Title: Rattus norvegicus Cilia- and flagella-associated protein 410 (Cfap410)

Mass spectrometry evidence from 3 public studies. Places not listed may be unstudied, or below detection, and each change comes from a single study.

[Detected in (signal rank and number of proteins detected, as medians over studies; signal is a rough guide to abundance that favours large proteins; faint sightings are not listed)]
testis  no. 2800 of 5600 (1 study)
trigeminal ganglion  no. 3300 of 4800 (1 study)
INS-1E cells  no. 6800 of 10000 (1 study)

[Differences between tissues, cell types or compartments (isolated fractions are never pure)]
Rattus norvegicus INS-1E cells; cytoplasm vs total lysate: 2.4-fold higher (n=3)